NDUFA2 (NADH dehydrogenase [ubiquinone] 1 alpha subcomplex subunit 2), Gallus gallus

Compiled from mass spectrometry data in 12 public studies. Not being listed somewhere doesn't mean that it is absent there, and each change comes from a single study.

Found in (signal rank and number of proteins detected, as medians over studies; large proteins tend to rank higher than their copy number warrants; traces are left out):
midbrain | no. 790 of 5800 (1 study)
chondrogenic micromass culture | no. 890 of 5900 (1 study)
liver | no. 760 of 3300 (2 studies, 670 to 840)
embryonic fibroblasts | no. 920 of 2300 (1 study)
breast muscle | no. 770 of 1300 (1 study)
skeletal muscle | no. 720 of 1000 (1 study)
brain | no. 1800 of 6300 (1 study)
DT40 cells | no. 1700 of 5100 (2 studies, 1400 to 1900)
bursa of Fabricius (Gallus gallus with Reticuloendotheliosis virus) | no. 3700 of 5600 (1 study)

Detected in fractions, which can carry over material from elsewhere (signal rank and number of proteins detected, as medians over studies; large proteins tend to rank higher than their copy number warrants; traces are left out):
pectoralis major muscle, sarcoplasmic reticulum | no. 480 of 1700 (1 study)

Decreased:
day 15 vs day 1 of chondrogenic culture — chondrogenic micromass cultures from chicken embryonic limb bud chondroprogenitor cells — 2.3x (n=3)
day 6 vs day 1 of chondrogenic culture — chondrogenic micromass cultures from chicken embryonic limb bud chondroprogenitor cells — 2.6x (n=3)

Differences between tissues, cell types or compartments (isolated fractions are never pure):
migrasomes (trypsin) vs cell body — Gallus gallus embryo cells — 3x higher (n=2)